**Acyl-coenzyme A oxidase (ACOX1), Equus caballus**

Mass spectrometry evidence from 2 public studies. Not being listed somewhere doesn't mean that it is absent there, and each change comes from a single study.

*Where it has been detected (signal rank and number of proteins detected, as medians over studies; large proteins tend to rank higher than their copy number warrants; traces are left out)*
  left ventricle	#1100 of 2700 (1 study)
  right atrium	#1200 of 3000 (1 study)
  left atrium	#1400 of 3100 (1 study)
  myofibroblasts	#1700 of 3200 (1 study)